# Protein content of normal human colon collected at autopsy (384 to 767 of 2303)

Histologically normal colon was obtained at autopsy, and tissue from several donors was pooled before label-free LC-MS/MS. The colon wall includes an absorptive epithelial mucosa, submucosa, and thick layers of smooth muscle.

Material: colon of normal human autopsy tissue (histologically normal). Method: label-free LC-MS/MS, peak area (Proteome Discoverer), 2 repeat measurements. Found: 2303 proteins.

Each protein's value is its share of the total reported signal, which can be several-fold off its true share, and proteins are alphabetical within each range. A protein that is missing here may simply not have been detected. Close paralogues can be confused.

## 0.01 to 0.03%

| Gene name | Protein |
| --- | --- |
| ACO1 | Cytoplasmic aconitate hydratase |
| ACTR2 | Actin-related protein 2 |
| AFG2A | ATPase family gene 2 protein homolog A |
| AHCY | Adenosylhomocysteinase |
| AK1 | Adenylate kinase isoenzyme 1 |
| ALDH9A1 | 4-trimethylaminobutyraldehyde dehydrogenase |
| APOB | Apolipoprotein B-100 |
| ARF3 | ADP-ribosylation factor 3 |
| ARF4 | ADP-ribosylation factor 4 |
| ARF5 | ADP-ribosylation factor 5 |
| ARHGAP1 | Rho GTPase-activating protein 1 |
| ARL6IP5 | PRA1 family protein 3 |
| ARPC4 | Actin-related protein 2/3 complex subunit 4 |
| ASPN | Asporin |
| ATIC | Bifunctional purine biosynthesis protein ATIC |
| ATP1A1 | Sodium/potassium-transporting ATPase subunit alpha-1 |
| ATP1A3 | Sodium/potassium-transporting ATPase subunit alpha-3 |
| ATP5F1D | ATP synthase F(1) complex subunit delta, mitochondrial |
| ATP5PB | ATP synthase peripheral stalk subunit b, mitochondrial |
| BCAP31 | B-cell receptor-associated protein 31 |
| BGN | Biglycan |
| CA2 | Carbonic anhydrase 2 |
| CAMK2A | Calcium/calmodulin-dependent protein kinase type II subunit alpha |
| CAMK2G | Calcium/calmodulin-dependent protein kinase type II subunit gamma |
| CAPNS1 | Calpain small subunit 1 |
| CAPNS2 | Calpain small subunit 2 |
| CAPZB | F-actin-capping protein subunit beta |
| CCT2 | T-complex protein 1 subunit beta |
| CD44 | CD44 antigen |
| CD47 | Leukocyte surface antigen CD47 |
| CD59 | CD59 glycoprotein |
| CDC37 | Hsp90 co-chaperone Cdc37 |
| CDC42 | Cell division control protein 42 homolog |
| CELA3A | Chymotrypsin-like elastase family member 3A |
| CELA3B | Chymotrypsin-like elastase family member 3B |
| CEP131 | Centrosomal protein of 131 kDa |
| CFH | Complement factor H |
| CISD1 | CDGSH iron-sulfur domain-containing protein 1 |
| CKAP4 | Cytoskeleton-associated protein 4 |
| CLIC1 | Chloride intracellular channel protein 1 |
| CLTCL1 | Clathrin heavy chain 2 |
| CNDP2 | Cytosolic non-specific dipeptidase |
| COL4A2 | Collagen alpha-2(IV) chain |
| COL4A3 | Collagen alpha-3(IV) chain |
| COTL1 | Coactosin-like protein |
| COX5B | Cytochrome c oxidase subunit 5B, mitochondrial |
| CRYAB | Alpha-crystallin B chain |
| CS | Citrate synthase, mitochondrial |
| CST3 | Cystatin-C |
| CTSB | Cathepsin B |
| CTSG | Cathepsin G |
| CUTA | Protein CutA |
| CYB5A | Cytochrome b5 |
| CYB5R3 | NADH-cytochrome b5 reductase 3 |
| DDT | D-dopachrome decarboxylase |
| DLAT | Dihydrolipoyllysine-residue acetyltransferase component of pyruvate dehydrogenase complex, mitochondrial |
| DLD | Dihydrolipoyl dehydrogenase, mitochondrial |
| DUSP3 | Dual specificity protein phosphatase 3 |
| DYNC1H1 | Cytoplasmic dynein 1 heavy chain 1 |
| ECHS1 | Enoyl-CoA hydratase, mitochondrial |
| EEF1G | Elongation factor 1-gamma |
| EIF4A1 | Eukaryotic initiation factor 4A-I |
| EIF4A2 | Eukaryotic initiation factor 4A-II |
| EIF5A | Eukaryotic translation initiation factor 5A-1 |
| ENTPD1 | Ectonucleoside triphosphate diphosphohydrolase 1 |
| EPHX1 | Epoxide hydrolase 1 |
| EPPK1 | Epiplakin |
| EPX | Eosinophil peroxidase |
| ESD | S-formylglutathione hydrolase |
| ETFA | Electron transfer flavoprotein subunit alpha, mitochondrial |
| FBLN1 | Fibulin-1 |
| GANAB | Neutral alpha-glucosidase AB |
| GATD3B | Glutamine amidotransferase-like class 1 domain-containing protein 3B, mitochondrial |
| GBP2 | Guanylate-binding protein 2 |
| GDI1 | Rab GDP dissociation inhibitor alpha |
| GLO1 | Lactoylglutathione lyase |
| GNPDA1 | Glucosamine-6-phosphate deaminase 1 |
| GNPDA2 | Glucosamine-6-phosphate deaminase 2 |
| GOT1 | Aspartate aminotransferase, cytoplasmic |
| GPX4 | Phospholipid hydroperoxide glutathione peroxidase GPX4 |
| GRHPR | Glyoxylate reductase/hydroxypyruvate reductase |
| GSTM2 | Glutathione S-transferase Mu 2 |
| GSTM5 | Glutathione S-transferase Mu 5 |
| GSTO1 | Glutathione S-transferase omega-1 |
| H1-0 | Histone H1.0 |
| H2BC19P | Putative histone H2B type 2-D |
| HADHB | Trifunctional enzyme subunit beta, mitochondrial |
| HINT1 | Adenosine 5'-monophosphoramidase HINT1 |
| HLA-A | HLA class I histocompatibility antigen, A alpha chain |
| HLA-C | HLA class I histocompatibility antigen, C alpha chain |
| HNRNPA1 | Heterogeneous nuclear ribonucleoprotein A1 |
| HNRNPA2B1 | Heterogeneous nuclear ribonucleoproteins A2/B1 |
| HNRNPAB | Heterogeneous nuclear ribonucleoprotein A/B |
| HNRNPC | Heterogeneous nuclear ribonucleoproteins C1/C2 |
| HNRNPD | Heterogeneous nuclear ribonucleoprotein D0 |
| HNRNPDL | Heterogeneous nuclear ribonucleoprotein D-like |
| HNRNPH1 | Heterogeneous nuclear ribonucleoprotein H |
| HNRNPR | Heterogeneous nuclear ribonucleoprotein R |
| HNRNPU | Heterogeneous nuclear ribonucleoprotein U |
| HPCA | Neuron-specific calcium-binding protein hippocalcin |
| HPCAL1 | Hippocalcin-like protein 1 |
| HSP90AA5P | Putative heat shock protein HSP 90-alpha A5 |
| HSP90AB3P | Putative heat shock protein HSP 90-beta-3 |
| HSPA9 | Stress-70 protein, mitochondrial |
| IGHV3-7 | Immunoglobulin heavy variable 3-7 |
| IGHV3-74 | Immunoglobulin heavy variable 3-74 |
| IGKV3D-20 | Immunoglobulin kappa variable 3D-20 |
| ILF2 | Interleukin enhancer-binding factor 2 |
| ILK | Scaffold protein ILK |
| IQGAP1 | Ras GTPase-activating-like protein IQGAP1 |
| ISOC2 | Isochorismatase domain-containing protein 2 |
| ITGA1 | Integrin alpha-1 |
| ITIH2 | Inter-alpha-trypsin inhibitor heavy chain H2 |
| KCTD12 | BTB/POZ domain-containing protein KCTD12 |
| KIF15 | Kinesin-like protein KIF15 |
| KPNB1 | Importin subunit beta-1 |
| KRT18 | Keratin, type I cytoskeletal 18 |
| LAMA4 | Laminin subunit alpha-4 |
| LAMB1 | Laminin subunit beta-1 |
| LAMB2 | Laminin subunit beta-2 |
| LANCL1 | Glutathione S-transferase LANCL1 |
| LAP3 | Cytosol aminopeptidase |
| LCP1 | Plastin-2 |
| LIMS1 | LIM and senescent cell antigen-like-containing domain protein 1 |
| LIMS2 | LIM and senescent cell antigen-like-containing domain protein 2 |
| LMNB1 | Lamin-B1 |
| LMNB2 | Lamin-B2 |
| LMOD1 | Leiomodin-1 |
| LTA4H | Leukotriene A-4 hydrolase |
| MACROH2A1 | Core histone macro-H2A.1 |
| MCAM | Cell surface glycoprotein MUC18 |
| MTPN | Myotrophin |
| MVP | Major vault protein |
| MYO1C | Unconventional myosin-Ic |
| NAGK | N-acetyl-D-glucosamine kinase |
| NAXE | NAD(P)H-hydrate epimerase |
| NCALD | Neurocalcin-delta |
| NEDD8 | Ubiquitin-like protein NEDD8 |
| NEGR1 | Neuronal growth regulator 1 |
| NIBAN1 | Protein Niban 1 |
| NID1 | Nidogen-1 |
| NID2 | Nidogen-2 |
| NUTF2 | Nuclear transport factor 2 |
| ORM2 | Alpha-1-acid glycoprotein 2 |
| PARVA | Alpha-parvin |
| PCBP3 | Poly(rC)-binding protein 3 |
| PCYOX1 | Prenylcysteine oxidase 1 |
| PGM1 | Phosphoglucomutase-1 |
| PGM2 | Phosphopentomutase |
| PHB2 | Prohibitin-2 |
| PPP1CA | Serine/threonine-protein phosphatase PP1-alpha catalytic subunit |
| PPP1CB | Serine/threonine-protein phosphatase PP1-beta catalytic subunit |
| PPP1CC | Serine/threonine-protein phosphatase PP1-gamma catalytic subunit |
| PRSS1 | Serine protease 1 |
| PRSS2 | Trypsin-2 |
| PSAP | Prosaposin |
| PSMA5 | Proteasome subunit alpha type-5 |
| PSMA6 | Proteasome subunit alpha type-6 |
| PSMA7 | Proteasome subunit alpha type-7 |
| PSMA8 | Proteasome subunit alpha-type 8 |
| PSMB3 | Proteasome subunit beta type-3 |
| PSMC1 | 26S proteasome regulatory subunit 4 |
| PSMC3 | 26S proteasome regulatory subunit 6A |
| PTMS | Parathymosin |
| RAB10 | Ras-related protein Rab-10 |
| RAB11B | Ras-related protein Rab-11B |
| RAB14 | Ras-related protein Rab-14 |
| RAB15 | Ras-related protein Rab-15 |
| RAB35 | Ras-related protein Rab-35 |
| RAB3A | Ras-related protein Rab-3A |
| RAB5A | Ras-related protein Rab-5A |
| RAB5B | Ras-related protein Rab-5B |
| RAB6A | Ras-related protein Rab-6A |
| RAB6B | Ras-related protein Rab-6B |
| RAB8A | Ras-related protein Rab-8A |
| RAB8B | Ras-related protein Rab-8B |
| RAC1 | Ras-related C3 botulinum toxin substrate 1 |
| RAC2 | Ras-related C3 botulinum toxin substrate 2 |
| RAC3 | Ras-related C3 botulinum toxin substrate 3 |
| RAN | GTP-binding nuclear protein Ran |
| RHOB | Rho-related GTP-binding protein RhoB |
| RNASE2 | Non-secretory ribonuclease |
| RNPEP | Aminopeptidase B |
| RPL10A | Large ribosomal subunit protein uL1 |
| RPL11 | Large ribosomal subunit protein uL5 |
| RPL12 | Large ribosomal subunit protein uL11 |
| RPL13 | Large ribosomal subunit protein eL13 |
| RPL21 | Large ribosomal subunit protein eL21 |
| RPL22 | Large ribosomal subunit protein eL22 |
| RPL30 | Large ribosomal subunit protein eL30 |
| RPL35 | Large ribosomal subunit protein uL29 |
| RPL38 | Large ribosomal subunit protein eL38 |
| RPL4 | Large ribosomal subunit protein uL4 |
| RPL6 | Large ribosomal subunit protein eL6 |
| RPL7A | Large ribosomal subunit protein eL8 |
| RPN2 | Dolichyl-diphosphooligosaccharide--protein glycosyltransferase subunit 2 |
| RPS12 | Small ribosomal subunit protein eS12 |
| RPS15A | Small ribosomal subunit protein uS8 |
| RPS3 | Small ribosomal subunit protein uS3 |
| RPS3A | Small ribosomal subunit protein eS1 |
| RPS5 | Small ribosomal subunit protein uS7 |
| RRAS | Ras-related protein R-Ras |
| RRAS2 | Ras-related protein R-Ras2 |
| RTN4 | Reticulon-4 |
| S100A10 | Protein S100-A10 |
| S100A11 | Protein S100-A11 |
| S100B | Protein S100-B |
| SDHA | Succinate dehydrogenase [ubiquinone] flavoprotein subunit, mitochondrial |
| SEPTIN11 | Septin-11 |
| SEPTIN6 | Septin-6 |
| SEPTIN8 | Septin-8 |
| SEPTIN9 | Septin-9 |
| SFN | 14-3-3 protein sigma |
| SFPQ | Splicing factor, proline- and glutamine-rich |
| SH3BGRL | Adapter SH3BGRL |
| SLC25A1 | Tricarboxylate transport protein, mitochondrial |
| SLC25A31 | ADP/ATP translocase 4 |
| SORBS1 | Sorbin and SH3 domain-containing protein 1 |
| SPTBN1 | Spectrin beta chain, non-erythrocytic 1 |
| SPTBN4 | Spectrin beta chain, non-erythrocytic 4 |
| SRI | Sorcin |
| SSR1 | Translocon-associated protein subunit alpha |
| STOM | Stomatin |
| SUSD2 | Sushi domain-containing protein 2 |
| SYNCRIP | Heterogeneous nuclear ribonucleoprotein Q |
| TES | Testin |
| TGFB1I1 | Transforming growth factor beta-1-induced transcript 1 protein |
| TGM2 | Protein-glutamine gamma-glutamyltransferase 2 |
| THY1 | Thy-1 membrane glycoprotein |
| TMEM43 | Transmembrane protein 43 |
| TMSB4X | Thymosin beta-4 |
| TMT1A | Thiol S-methyltransferase TMT1A |
| TNXB | Tenascin-X |
| TPR | Nucleoprotein TPR |
| TUFM | Elongation factor Tu, mitochondrial |
| TXNDC17 | Thioredoxin domain-containing protein 17 |
| UBE2D2 | Ubiquitin-conjugating enzyme E2 D2 |
| UBE2D3 | Ubiquitin-conjugating enzyme E2 D3 |
| UBE2L3 | Ubiquitin-conjugating enzyme E2 L3 |
| UCHL1 | Ubiquitin carboxyl-terminal hydrolase isozyme L1 |
| UGP2 | UTP--glucose-1-phosphate uridylyltransferase |
| UQCRC1 | Cytochrome b-c1 complex subunit 1, mitochondrial |
| UQCRC2 | Cytochrome b-c1 complex subunit 2, mitochondrial |
| VTN | Vitronectin |
| XRCC5 | X-ray repair cross-complementing protein 5 |
| XRCC6 | X-ray repair cross-complementing protein 6 |

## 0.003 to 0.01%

| Symbol | Protein name |
| --- | --- |
| ACAT1 | Acetyl-CoA acetyltransferase, mitochondrial |
| ADISSP | Adipose-secreted signaling protein |
| AGT | Angiotensinogen |
| AKAP12 | A-kinase anchor protein 12 |
| AKR7A2 | Aflatoxin B1 aldehyde reductase member 2 |
| ALDH1L1 | Cytosolic 10-formyltetrahydrofolate dehydrogenase |
| ALDH7A1 | Alpha-aminoadipic semialdehyde dehydrogenase |
| AMY1A | Alpha-amylase 1 |
| AMY2A | Pancreatic alpha-amylase |
| AMY2B | Alpha-amylase 2B |
| ANKRD28 | Serine/threonine-protein phosphatase 6 regulatory ankyrin repeat subunit A |
| ANXA7 | Annexin A7 |
| AP2A2 | AP-2 complex subunit alpha-2 |
| APCS | Serum amyloid P-component |
| APOA2 | Apolipoprotein A-II |
| APOD | Apolipoprotein D |
| APOH | Beta-2-glycoprotein 1 |
| ARPC5 | Actin-related protein 2/3 complex subunit 5 |
| ATP1A2 | Sodium/potassium-transporting ATPase subunit alpha-2 |
| ATP2B3 | Plasma membrane calcium-transporting ATPase 3 |
| ATP5F1C | ATP synthase F(1) complex subunit gamma, mitochondrial |
| ATP5PO | ATP synthase peripheral stalk subunit OSCP, mitochondrial |
| CALU | Calumenin |
| CAMK2B | Calcium/calmodulin-dependent protein kinase type II subunit beta |
| CAMK2D | Calcium/calmodulin-dependent protein kinase type II subunit delta |
| CAND1 | Cullin-associated NEDD8-dissociated protein 1 |
| CAT | Catalase |
| CAVIN2 | Caveolae-associated protein 2 |
| CCT3 | T-complex protein 1 subunit gamma |
| CCT4 | T-complex protein 1 subunit delta |
| CCT6A | T-complex protein 1 subunit zeta |
| CDH1 | Cadherin-1 |
| CMA1 | Chymase |
| COL15A1 | Collagen alpha-1(XV) chain |
| COL18A1 | Collagen alpha-1(XVIII) chain |
| COL4A1 | Collagen alpha-1(IV) chain |
| CPNE2 | Copine-2 |
| CPNE4 | Copine-4 |
| CPNE5 | Copine-5 |
| CPNE6 | Copine-6 |
| CPNE7 | Copine-7 |
| CPNE8 | Copine-8 |
| CPNE9 | Copine-9 |
| CRYZ | Quinone oxidoreductase |
| CTSC | Dipeptidyl peptidase 1 |
| CYCS | Cytochrome c |
| DAD1 | Dolichyl-diphosphooligosaccharide--protein glycosyltransferase subunit DAD1 |
| DECR1 | 2,4-dienoyl-CoA reductase [(3E)-enoyl-CoA-producing], mitochondrial |
| DMBT1 | Scavenger receptor cysteine-rich domain-containing protein DMBT1 |
| EEF1B2 | Elongation factor 1-beta |
| EHD1 | EH domain-containing protein 1 |
| EPCAM | Epithelial cell adhesion molecule |
| ERAP1 | Endoplasmic reticulum aminopeptidase 1 |
| ERLIN1 | Erlin-1 |
| ERLIN2 | Erlin-2 |
| ESYT1 | Extended synaptotagmin-1 |
| FAHD1 | Oxaloacetate tautomerase FAHD1, mitochondrial |
| FAM81A | Protein FAM81A |
| FERMT1 | Fermitin family homolog 1 |
| FH | Fumarate hydratase, mitochondrial |
| GALM | Galactose mutarotase |
| GBP1 | Guanylate-binding protein 1 |
| GPX3 | Glutathione peroxidase 3 |
| GSR | Glutathione reductase, mitochondrial |
| GSTM4 | Glutathione S-transferase Mu 4 |
| H3-3A | Histone H3.3 |
| H3C15 | Histone H3.2 |
| HACD3 | Very-long-chain (3R)-3-hydroxyacyl-CoA dehydratase 3 |
| HEBP2 | Heme-binding protein 2 |
| HNRNPA0 | Heterogeneous nuclear ribonucleoprotein A0 |
| HNRNPA3 | Heterogeneous nuclear ribonucleoprotein A3 |
| HNRNPH2 | Heterogeneous nuclear ribonucleoprotein H2 |
| HNRNPM | Heterogeneous nuclear ribonucleoprotein M |
| HNRNPUL2 | Heterogeneous nuclear ribonucleoprotein U-like protein 2 |
| IDH1 | Isocitrate dehydrogenase [NADP] cytoplasmic |
| ITGA7 | Integrin alpha-7 |
| KCTD16 | BTB/POZ domain-containing protein KCTD16 |
| KNG1 | Kininogen-1 |
| LAMP1 | Lysosome-associated membrane glycoprotein 1 |
| LSM3 | U6 snRNA-associated Sm-like protein LSm3 |
| MAOB | Amine oxidase [flavin-containing] B |
| MYDGF | Myeloid-derived growth factor |
| NANS | N-acetylneuraminate-9-phosphate synthase |
| NCL | Nucleolin |
| NDUFS1 | NADH-ubiquinone oxidoreductase 75 kDa subunit, mitochondrial |
| NIT2 | Omega-amidase NIT2 |
| NPM1 | Nucleophosmin |
| OLA1 | Obg-like ATPase 1 |
| PABPC1L2A | Polyadenylate-binding protein 1-like 2 |
| PDCD6IP | Programmed cell death 6-interacting protein |
| PHGDH | D-3-phosphoglycerate dehydrogenase |
| PLS1 | Plastin-1 |
| PPP1R12B | Protein phosphatase 1 regulatory subunit 12B |
| PPP2R1A | Serine/threonine-protein phosphatase 2A 65 kDa regulatory subunit A alpha isoform |
| PREP | Prolyl endopeptidase |
| PRKACA | cAMP-dependent protein kinase catalytic subunit alpha |
| PRKACB | cAMP-dependent protein kinase catalytic subunit beta |
| PRKCSH | Glucosidase 2 subunit beta |
| PSMA4 | Proteasome subunit alpha type-4 |
| PSMC5 | 26S proteasome regulatory subunit 8 |
| PSME1 | Proteasome activator complex subunit 1 |
| PTBP1 | Polypyrimidine tract-binding protein 1 |
| PTGS1 | Prostaglandin G/H synthase 1 |
| PTPA | Serine/threonine-protein phosphatase 2A activator |
| RAB3D | Ras-related protein Rab-3D |
| RAB5C | Ras-related protein Rab-5C |
| RAB7A | Ras-related protein Rab-7a |
| RAD23B | UV excision repair protein RAD23 homolog B |
| RHOA | Transforming protein RhoA |
| RHOC | Rho-related GTP-binding protein RhoC |
| RPE | Ribulose-phosphate 3-epimerase |
| RPL18 | Large ribosomal subunit protein eL18 |
| RPL27A | Large ribosomal subunit protein uL15 |
| RPL3 | Large ribosomal subunit protein uL3 |
| RPS20 | Small ribosomal subunit protein uS10 |
| RPS4X | Small ribosomal subunit protein eS4, X isoform |
| RPS7 | Small ribosomal subunit protein eS7 |
| RPS9 | Small ribosomal subunit protein uS4 |
| SAMHD1 | Deoxynucleoside triphosphate triphosphohydrolase SAMHD1 |
| SCFD1 | Sec1 family domain-containing protein 1 |
| SGCD | Delta-sarcoglycan |
| SHMT2 | Serine hydroxymethyltransferase, mitochondrial |
| SOD3 | Extracellular superoxide dismutase [Cu-Zn] |
| SORBS2 | Sorbin and SH3 domain-containing protein 2 |
| SPCS3 | Signal peptidase complex subunit 3 |
| SRP9 | Signal recognition particle 9 kDa protein |
| STIP1 | Stress-induced-phosphoprotein 1 |
| STOML2 | Stomatin-like protein 2, mitochondrial |
| STT3A | Dolichyl-diphosphooligosaccharide--protein glycosyltransferase subunit STT3A |
| SURF4 | Surfeit locus protein 4 |
| TAGLN2 | Transgelin-2 |
| TBCA | Tubulin-specific chaperone A |
| TNS2 | Tensin-2 |
| TNS3 | Tensin-3 |
| TPD52L2 | Tumor protein D54 |
| UGT2B15 | UDP-glucuronosyltransferase 2B15 |
| UGT2B17 | UDP-glucuronosyltransferase 2B17 |
| ZYX | Zyxin |